## Plasmodium falciparum Parasitophorous vacuolar protein 1 (PF3D7_1129100)

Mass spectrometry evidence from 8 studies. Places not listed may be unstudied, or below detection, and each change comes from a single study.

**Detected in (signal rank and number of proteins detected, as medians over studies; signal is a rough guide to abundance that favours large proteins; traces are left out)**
* stage V gametocytes: no. 35 of 2300 (1 study)
* gametocytes: no. 120 of 4300 (1 study)
* cultured cells: no. 120 of 3500 (3 studies, 120 to 150)
* asexual blood stage (Plasmodium falciparum with Homo sapiens): no. 240 of 5900 (1 study)
* cultured cells (Plasmodium falciparum with Homo sapiens): no. 210 of 2500 (1 study)

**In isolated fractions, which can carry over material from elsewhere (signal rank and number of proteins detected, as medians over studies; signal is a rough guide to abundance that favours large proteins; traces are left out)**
* gametocytes, 25-35% sucrose fraction: no. 270 of 1600 (1 study)
* gametocytes, 45-60% sucrose fraction: no. 300 of 1700 (1 study)
* gametocytes, 35-45% sucrose fraction: no. 440 of 1700 (1 study)

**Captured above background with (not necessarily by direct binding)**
* Pfs230-FLAG pull-down vs wild-type (untagged) pull-down, in anti-FLAG pull-downs from stage V gametocytes of Plasmodium falciparum NF54/iGP2: 9.6× (n=3)